Mus musculus Ig kappa chain V-III region ABPC 22/PC 9245 (P01662)

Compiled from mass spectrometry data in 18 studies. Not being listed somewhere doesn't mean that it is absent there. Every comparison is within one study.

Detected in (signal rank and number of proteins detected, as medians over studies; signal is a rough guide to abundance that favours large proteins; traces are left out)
- blood plasma; no. 240 of 800 (6 studies, 150 to 550)
- blood serum; no. 260 of 840 (3 studies, 230 to 260)
- bronchoalveolar lavage fluid; no. 450 of 1100 (1 study)
- urine; no. 570 of 1200 (2 studies, 230 to 900)
- bloodstream-form parasites (Trypanosoma brucei brucei with Mus musculus); no. 1400 of 5300 (1 study)
- colon; no. 4300 of 8800 (1 study)

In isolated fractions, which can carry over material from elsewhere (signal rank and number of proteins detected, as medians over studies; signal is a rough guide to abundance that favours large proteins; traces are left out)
- blood serum, depleted of abundant proteins; no. 170 of 570 (1 study)

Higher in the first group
- splenic CD23+ B cells from mice, purified and stimulated in vitro; TLR9 ligand added vs none, in wild-type B cells stimulated with anti-IgM and anti-CD40: 2-fold (n=4)
- splenic CD23+ B cells from mice, purified and stimulated in vitro; TLR9 ligand added vs none, in Rock1 knockout B cells stimulated with anti-IgM and anti-CD40: 2-fold (n=4)
- DTT/ACN-treated serum of adult male DBA/2 mice; malaria-associated ARDS at 7 days post-infection vs uninfected control: 3.9-fold (n=4)
- DTT/ACN-treated serum of adult male DBA/2 mice; malaria-associated ARDS at 9 days post-infection vs uninfected control: 26-fold (n=4)
- urine of mice; IL-33 (day 19) vs PBS: 2.7-fold (n=3)

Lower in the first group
- primary B cells from mouse lymph nodes, activated in culture; rapamycin vs no rapamycin, both with anti-IgM + anti-CD40 + IL-4: quantified only in IgM+CD40+IL-4 (n=3)
- primary B cells from mouse lymph nodes; activated vs naive: quantified only in Naive (n=3)
- B cells purified from lymph nodes of adult C57BL/6 mice; anti-IgM + IL-4 (40 h) vs naive: 2.3-fold (n=3)